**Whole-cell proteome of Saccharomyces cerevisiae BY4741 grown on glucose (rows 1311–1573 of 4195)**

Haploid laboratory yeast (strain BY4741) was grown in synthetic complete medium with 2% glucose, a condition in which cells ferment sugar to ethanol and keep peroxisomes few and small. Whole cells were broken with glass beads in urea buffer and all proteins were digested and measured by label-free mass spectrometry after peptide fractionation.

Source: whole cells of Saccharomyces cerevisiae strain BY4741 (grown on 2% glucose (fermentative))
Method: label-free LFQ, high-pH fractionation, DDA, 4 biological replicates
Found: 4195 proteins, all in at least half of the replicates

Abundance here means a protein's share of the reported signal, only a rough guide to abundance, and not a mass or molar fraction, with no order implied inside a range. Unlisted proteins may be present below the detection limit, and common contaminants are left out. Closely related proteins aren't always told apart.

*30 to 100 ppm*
tRNA(Thr) (cytosine(32)-N(3))-methyltransferase (ABP140) [Q08641]; Phosphoribosylglycinamide formyltransferase (ADE8) [P04161]; Probable ATP-dependent permease (ADP1) [P25371]; Protein AFG1 (AFG1) [P32317]; ATPase family gene 2 protein (AFG2) [P32794]; Altered inheritance of mitochondria protein 21 (AIM21) [P40563]; Palmitoyltransferase AKR1 (AKR1) [P39010]; Alanine aminotransferase, mitochondrial (ALT1) [P52893]; Apurinic-apyrimidinic endonuclease 1 (APN1) [P22936]; ADP-ribosylation factor-like protein 1 (ARL1) [P38116]; Aromatic amino acid aminotransferase 2 (ARO9) [P38840]; Autophagy-related protein 27 (ATG27) [P46989]; Protein ATP11, mitochondrial (ATP11) [P32453]; Bromodomain-containing factor 1 (BDF1) [P35817]; Probable diacetyl reductase [(R)-acetoin forming] 2 (BDH2) [P39713]; GTPase-activating protein BEM2/IPL2 (BEM2) [P39960]; Proteasome activator BLM10 (BLM10) [P43583].
Kynurenine 3-monooxygenase (BNA4) [P38169]; Kynurenine formamidase (BNA7) [Q04066]; Ubiquitin ligase-binding protein BUL2 (BUL2) [Q03758]; Phosphopantothenate--cysteine ligase CAB2 (CAB2) [P40506]; Carnitine O-acetyltransferase, mitochondrial (CAT2) [P32796]; Centromere-binding protein 1 (CBF1) [P17106]; Cytochrome B pre-mRNA-processing protein 6 (CBP6) [P07253]; Tyrosine-protein phosphatase CDC14 (CDC14) [Q00684]; Cell division control protein 73 (CDC73) [Q06697]; EKC/KEOPS complex subunit CGI121 (CGI121) [Q03705]; Chromo domain-containing protein 1 (CHD1) [P32657]; Phosphatidylethanolamine N-methyltransferase (CHO2) [P05374]; Chitin biosynthesis protein CHS5 (CHS5) [Q12114]; Histone H2A.Z-specific chaperone CHZ1 (CHZ1) [P40019]; Proteasome-interacting protein CIC1 (CIC1) [P38779]; Probable electron transfer flavoprotein-ubiquinone oxidoreductase, mitochondrial (CIR2) [Q08822]; Protein CMS1 (CMS1) [Q07897].
Ubiquinone biosynthesis protein COQ4, mitochondrial (COQ4) [O13525]; Ubiquinone biosynthesis protein COQ9, mitochondrial (COQ9) [Q05779]; Heme A synthase COX15 (COX15) [P40086]; Cytochrome c oxidase copper chaperone (COX17) [Q12287]; Cytochrome c oxidase assembly protein COX20, mitochondrial (COX20) [Q04935]; Importin alpha re-exporter (CSE1) [P33307]; Sporulation-specific chitinase 2 (CTS2) [Q06350]; ATP-dependent RNA helicase DBP9 (DBP9) [Q06218]; mRNA-decapping enzyme subunit 1 (DCP1) [Q12517]; m7GpppN-mRNA hydrolase (DCP2) [P53550]; DNA damage-inducible protein 1 (DDI1) [P40087]; Spliceosomal protein DIB1 (DIB1) [Q06819]; Vacuolar protein-sorting-associated protein 46 (DID2) [P69771]; Protein DOA1 (DOA1) [P36037]; Protein DOP1 (DOP1) [Q03921]; DUB-associated factor 1 (DUF1) [Q99247]; Probable di- and tripeptidase DUG2 (DUG2) [P38149].
Urea amidolyase (DUR1,2) [P32528]; UPF0045 protein ECM15 (ECM15) [P35195]; Fatty acid elongase 2 (ELO2) [P25358]; Elongator complex protein 3 (ELP3) [Q02908]; ER membrane protein complex subunit 1 (EMC1) [P25574]; Ribosome biogenesis protein ERB1 (ERB1) [Q04660]; ER-derived vesicles protein ERV29 (ERV29) [P53337]; Glucan 1,3-beta-glucosidase 2 (EXG2) [P52911]; ATP synthase assembly factor FMC1, mitochondrial (FMC1) [P40491]; Protein adenylyltransferase SelO, mitochondrial (FMP40) [Q08968]; Putative redox protein FMP46, mitochondrial (FMP46) [P36141]; Folic acid synthesis protein FOL1 (FOL1) [P53848]; SWIRM domain-containing protein FUN19 (FUN19) [P28003]; Serine/arginine (SR)-type shuttling mRNA binding protein GBP2 (GBP2) [P25555]; Translation initiation factor eIF2B subunit gamma (GCD1) [P09032]; NAD-specific glutamate dehydrogenase (GDH2) [P33327]; Golgi to ER traffic protein 2 (GET2) [P40056].
ADP-ribosylation factor GTPase-activating protein GLO3 (GLO3) [P38682]; Golgi SNAP receptor complex member 1 (GOS1) [P38736]; Guanine nucleotide-binding protein alpha-2 subunit (GPA2) [P10823]; GPN-loop GTPase 3 (GPN3) [Q06543]; Glycine--tRNA ligase 2 (GRS2) [Q06817]; Monothiol glutaredoxin-5, mitochondrial (GRX5) [Q02784]; 1,3-beta-glucan synthase component GSC2 (GSC2) [P40989]; Glutathione S-transferase omega-like 1 (GTO1) [P48239]; Serine/threonine-protein kinase HAL5 (HAL5) [P38970]; Heterogeneous nuclear rnp K-like protein 2 (HEK2) [P38199]; Putative glycosyltransferase HOC1 (HOC1) [P47124]; Heat shock transcription factor (HSF1) [P10961]; High-affinity hexose transporter HXT6 (HXT6) [P39003]; Isoamyl acetate-hydrolyzing esterase (IAH1) [P41734]; Isocitrate lyase (ICL1) [P28240]; Inclusion body clearance protein IML2 (IML2) [P47031]; Polyphosphatidylinositol phosphatase INP53 (INP53) [Q12271].
Pre-rRNA-processing protein IPI3 (IPI3) [P53877]; Protein ISD11 (ISD11) [Q6Q560]; J-type co-chaperone JAC1, mitochondrial (JAC1) [P53193]; Protein JSN1 (JSN1) [P47135]; Importin subunit beta-2 (KAP104) [P38217]; Kelch repeat-containing protein 3 (KEL3) [Q08979]; KRR1 small subunit processome component (KRR1) [P25586]; Alpha-1,2 mannosyltransferase KTR1 (KTR1) [P27810]; RNA polymerase-associated protein LEO1 (LEO1) [P38439]; Heat shock protein 70 homolog LHS1 (LHS1) [P36016]; Ceramide synthase subunit LIP1 (LIP1) [Q03579]; Protein LSO2 (LSO2) [Q3E772]; Ribosome biogenesis protein MAK21 (MAK21) [Q12176]; ATP-dependent RNA helicase MAK5 (MAK5) [P38112]; Mitochondrial-processing peptidase subunit alpha (MAS2) [P11914]; DNA replication licensing factor MCM4 (MCM4) [P30665]; N-terminal acetyltransferase B complex subunit MDM20 (MDM20) [Q12387].
Mitochondrial distribution and morphology protein 38 (MDM38) [Q08179]; Uroporphyrinogen-III C-methyltransferase (MET1) [P36150]; 3'(2'),5'-bisphosphate nucleotidase (MET22) [P32179]; mRNA export factor MEX67 (MEX67) [Q99257]; Mitochondrial inner membrane i-AAA protease supercomplex subunit MGR1 (MGR1) [P25573]; MICOS complex subunit MIC10 (MIC10) [Q96VH5]; Mitochondrial intermembrane space cysteine motif-containing protein MIX14 (MIX14) [Q04341]; Alpha-1,2-mannosyltransferase MNN2 (MNN2) [P38069]; Mitochondrial peculiar membrane protein 1 (MPM1) [P40364]; Large ribosomal subunit protein uL22m (MRPL22) [P53881]; Large ribosomal subunit protein mL40 (MRPL28) [P36527]; Large ribosomal subunit protein uL30m (MRPL33) [P20084]; Large ribosomal subunit protein mL38 (MRPL35) [Q06678]; Large ribosomal subunit protein bL21m (MRPL49) [P40858]; Small ribosomal subunit protein mS45 (MRPS35) [P53292]; Rab proteins geranylgeranyltransferase component A (MRS6) [P32864]; DNA mismatch repair protein MSH6 (MSH6) [Q03834].
ATP-dependent RNA helicase DOB1 (MTR4) [P47047]; Peptide methionine sulfoxide reductase 2 (MXR2) [P25566]; Myosin-2 (MYO2) [P19524]; Myosin-4 (MYO4) [P32492]; Nuclear polyadenylated RNA-binding protein 3 (NAB3) [P38996]; RNA-binding protein NAB6 (NAB6) [Q03735]; External NADH-ubiquinone oxidoreductase 2, mitochondrial (NDE2) [Q07500]; Nucleoporin NIC96 (NIC96) [P34077]; Pro-apoptotic serine protease NMA111 (NMA111) [P53920]; 60S ribosomal export protein NMD3 (NMD3) [P38861]; Nucleolar complex protein 2 (NOC2) [P39744]; H/ACA ribonucleoprotein complex subunit NOP10 (NOP10) [Q6Q547]; GPN-loop GTPase 1 (NPA3) [P47122]; Nuclear protein localization protein 4 (NPL4) [P33755]; Protein NRD1 (NRD1) [P53617]; Nucleoporin NUP159 (NUP159) [P40477]; Nucleoporin NUP170 (NUP170) [P38181].
Nucleoporin NUP188 (NUP188) [P52593]; Nucleus-vacuole junction protein 1 (NVJ1) [P38881]; Vacuolar v-SNARE NYV1 (NYV1) [Q12255]; Mitochondrial 2-oxodicarboxylate carrier 1 (ODC1) [Q03028]; Protein OPI10 (OPI10) [Q08202]; Phosphatidyl-N-methylethanolamine N-methyltransferase (OPI3) [P05375]; Fumarate reductase 2 (OSM1) [P21375]; Oxidation resistance protein 1 (OXR1) [Q08952]; Mitochondrial import inner membrane translocase subunit TIM14 (PAM18) [Q07914]; Deadenylation-dependent mRNA-decapping factor PAT1 (PAT1) [P25644]; Protein PCF11 (PCF11) [P39081]; Small ribosomal subunit protein mS26 (PET123) [P17558]; Plasma membrane-associated coenzyme Q6 reductase PGA3 (PGA3) [Q12746]; Constitutive acid phosphatase (PHO3) [P24031]; Phosphate system positive regulatory protein PHO81 (PHO81) [P17442]; RNA-binding protein PIN4 (PIN4) [P34217]; Calcium-transporting ATPase 2 (PMC1) [P38929].
Calcium-transporting ATPase 1 (PMR1) [P13586]; Poly(A) ribonuclease POP2 (POP2) [P39008]; Glutamate 5-kinase (PRO1) [P32264]; Ribose-phosphate pyrophosphokinase 4 (PRS4) [P38063]; Phosphatidylserine decarboxylase proenzyme 1, mitochondrial (PSD1) [P39006]; Cell wall mannoprotein PST1 (PST1) [Q12355]; Protein phosphatase 2C homolog 4 (PTC4) [P38089]; Protein phosphatase 2C homolog 7, mitochondrial (PTC7) [P38797]; Peptidyl-tRNA hydrolase 2 (PTH2) [P34222]; Pumilio homology domain family member 6 (PUF6) [Q04373]; Multisubstrate pseudouridine synthase 7 (PUS7) [Q08647]; Pyruvate carboxylase 1 (PYC1) [P11154]; UDP-N-acetylglucosamine pyrophosphorylase (QRI1) [P43123]; DNA-binding protein RAP1 (RAP1) [P11938]; DNA-binding protein REB1 (REB1) [P21538]; Resistance to glucose repression protein 1 (REG1) [Q00816]; Replication factor C subunit 2 (RFC2) [P40348].
Replication factor C subunit 3 (RFC3) [P38629]; Guanine nucleotide exchange factor subunit RIC1 (RIC1) [P40395]; pH-response regulator protein palA/RIM20 (RIM20) [Q12033]; DNA-directed RNA polymerase I subunit RPA49 (RPA49) [Q01080]; DNA-directed RNA polymerases I, II, and III subunit RPABC5 (RPB10) [P22139]; DNA-directed RNA polymerase II subunit RPB7 (RPB7) [P34087]; DNA-directed RNA polymerases I, II, and III subunit RPABC4 (RPC10) [P40422]; 26S proteasome regulatory subunit RPN14 (RPN14) [P53196]; Small ribosomal subunit protein uS14B (RPS29B) [P41058]; Ribosome quality control complex subunit 2 (RQC2) [Q12532]; Exosome complex component RRP4 (RRP4) [P38792]; Pre-mRNA-splicing factor RSE1 (RSE1) [Q04693]; UBA domain-containing protein RUP1 (RUP1) [Q12242]; Succinate dehydrogenase assembly factor 2, mitochondrial (SDH5) [Q08230]; Protein transport protein SEC1 (SEC1) [P30619]; Translocation protein SEC62 (SEC62) [P21825]; Nucleoporin SEH1 (SEH1) [P53011].
tRNA-splicing endonuclease subunit SEN2 (SEN2) [P16658]; Protein SEY1 (SEY1) [Q99287]; SED5-binding protein 3 (SFB3) [P38810]; Chromatin structure-remodeling complex subunit SFH1 (SFH1) [Q06168]; Phosphatidylinositol transfer protein SFH5 (SFH5) [P47008]; RNA-binding protein SGN1 (SGN1) [P40561]; SWI5-dependent HO expression protein 2 (SHE2) [P36068]; SWI5-dependent HO expression protein 3 (SHE3) [P38272]; Transcriptional regulatory protein SIN3 (SIN3) [P22579]; Antiviral protein SKI8 (SKI8) [Q02793]; Phosphatidylinositol 4,5-bisphosphate-binding protein SLM1 (SLM1) [P40485]; Structural maintenance of chromosomes protein 1 (SMC1) [P32908]; Small nuclear ribonucleoprotein Sm D2 (SMD2) [Q06217]; Synaptobrevin homolog 1 (SNC1) [P31109]; Signal peptidase complex subunit 3 (SPC3) [Q12133]; TATA-box-binding protein (SPT15) [P13393]; Inner nuclear membrane protein SRC1 (SRC1) [Q03707].
Signal recognition particle subunit SRP72 (SRP72) [P38688]; Sec sixty-one protein homolog (SSH1) [P38353]; Iron-sulfur cluster biogenesis chaperone, mitochondrial (SSQ1) [Q05931]; A-factor-processing enzyme (STE23) [Q06010]; Dolichyl-diphosphooligosaccharide--protein glycosyltransferase subunit STT3 (STT3) [P39007]; Protein SUR7 (SUR7) [P54003]; Auxilin-like clathrin uncoating factor SWA2 (SWA2) [Q06677]; Oxysterol-binding protein homolog 1 (SWH1) [P35845]; SWI/SNF complex subunit SWI3 (SWI3) [P32591]; Transcription initiation factor IIE subunit beta (TFA2) [P36145]; Thiamine biosynthetic bifunctional enzyme (THI6) [P41835]; Mitochondrial import inner membrane translocase subunit TIM23 (TIM23) [P32897]; E3 ubiquitin-protein ligase TOM1 (TOM1) [Q03280]; cAMP-dependent protein kinase type 2 (TPK2) [P06245]; tRNA (guanine(26)-N(2))-dimethyltransferase, mitochondrial (TRM1) [P15565]; Trafficking protein particle complex II-specific subunit 65 (TRS65) [P32893]; Transposon Ty1-LR4 Gag polyprotein (TY1A-LR4) [P0C2I8].
Ubiquitin-activating enzyme E1-like (UBA2) [P52488]; Adenylyltransferase and sulfurtransferase UBA4 (UBA4) [P38820]; Ubiquitin carboxyl-terminal hydrolase 3 (UBP3) [Q01477]; UBX domain-containing protein 7 (UBX7) [P38349]; E4 ubiquitin-protein ligase UFD2 (UFD2) [P54860]; Transcriptional regulatory protein UME1 (UME1) [Q03010]; Orotate phosphoribosyltransferase 1 (URA5) [P13298]; U3 small nucleolar RNA-associated protein 10 (UTP10) [P42945]; U3 small nucleolar RNA-associated protein 14 (UTP14) [Q04500]; U3 small nucleolar RNA-associated protein 22 (UTP22) [P53254]; U3 small nucleolar RNA-associated protein 4 (UTP4) [Q06679]; U3 small nucleolar RNA-associated protein 8 (UTP8) [P53276]; Mannan polymerase I complex VAN1 subunit (VAN1) [P23642]; Vacuolar calcium ion transporter (VCX1) [Q99385]; Ankyrin repeat-containing protein YAR1 (YAR1) [P46683]; ATP-dependent bile acid permease (YBT1) [P32386]; Uncharacterized protein YCR043C (YCR043C) [P25361].
Ankyrin repeat-containing protein YCR051W (YCR051W) [P25631]; Uncharacterized ABC transporter ATP-binding protein YDR061W (YDR061W) [Q12298]; 4-hydroxy-4-methyl-2-oxoglutarate aldolase (YER010C) [P40011]; Uncharacterized protein YER079W (YER079W) [P40052]; Putative magnesium-dependent phosphatase YER134C (YER134C) [P40081]; Uncharacterized protein YGR111W (YGR111W) [P53265]; Uncharacterized protein YHR097C (YHR097C) [P38809]; Protein YIM1 (YIM1) [P28625]; Putative nitronate monooxygenase (YJR149W) [P47177]; Putative 6-phosphofructo-2-kinase/fructose-2,6-bisphosphatase YLR345W (YLR345W) [Q06137]; Mitochondrial glycine transporter YMC1 (YMC1) [P32331]; Mitochondrial inner membrane i-AAA protease supercomplex subunit YME1 (YME1) [P32795]; Uncharacterized protein YMR178W (YMR178W) [Q03219]; Uncharacterized protein YMR295C (YMR295C) [Q03559]; Uncharacterized protein YNL011C (YNL011C) [P53980]; Uncharacterized protein YOL098C (YOL098C) [Q12496]; Uncharacterized protein YOR020W-A (YOR020W-A) [Q3E824].
Broad-specificity phosphatase YOR283W (YOR283W) [Q12040]; Phosphorelay intermediate protein YPD1 (YPD1) [Q07688]; Serine/threonine-protein kinase YPK2/YKR2 (YPK2) [P18961]; Uncharacterized TLC domain-containing protein YPR114W (YPR114W) [Q06107]; GTP-binding protein YPT6 (YPT6) [Q99260]; Ribosome biogenesis protein YTM1 (YTM1) [Q12024]; Zinc finger chaperone ZPR1 (ZPR1) [P53303]; Zinc-regulated transporter 3 (ZRT3) [P34240].